SAOUHSC_00128, Cap5O protein/UDP-N-acetyl-D-mannosaminuronic acid dehydrogenase, Staphylococcus aureus

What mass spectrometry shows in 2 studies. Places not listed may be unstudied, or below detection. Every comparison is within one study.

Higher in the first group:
3.13 µM I16 vs DMSO, stationary phase [Staphylococcus aureus NCTC 8325 cultures in stationary growth phase]: 2.2-fold (n=3)

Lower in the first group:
monensin-resistant mutant 1 vs susceptible parent strain [Staphylococcus aureus USA300 JE2 strains grown in Mueller-Hinton broth]: 1.9-fold (n=2)
monensin-resistant mutant 2 vs susceptible parent strain [Staphylococcus aureus USA300 JE2 strains grown in Mueller-Hinton broth]: 6.2-fold (n=2)
monensin-resistant mutant 3 vs susceptible parent strain [Staphylococcus aureus USA300 JE2 strains grown in Mueller-Hinton broth]: 8.2-fold (n=2)
monensin-resistant mutant 4 vs susceptible parent strain [Staphylococcus aureus USA300 JE2 strains grown in Mueller-Hinton broth]: 5.1-fold (n=2)